# Rattus norvegicus Gmip, Gem-interacting protein

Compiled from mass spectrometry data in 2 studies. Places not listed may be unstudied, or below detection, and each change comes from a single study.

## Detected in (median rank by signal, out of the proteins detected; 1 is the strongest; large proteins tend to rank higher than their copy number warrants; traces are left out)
• NR8383 cells  no. 2500 of 6000 (1 study)
• INS-1E cells  no. 5700 of 10000 (1 study)

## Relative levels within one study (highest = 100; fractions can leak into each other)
• fractions of INS-1E cells: cytoplasm 100, whole 43, nucleus 13, membranes 8

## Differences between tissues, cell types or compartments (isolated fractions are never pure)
• Rattus norvegicus INS-1E cells; cytoplasm vs total lysate: 1.8x higher (n=3)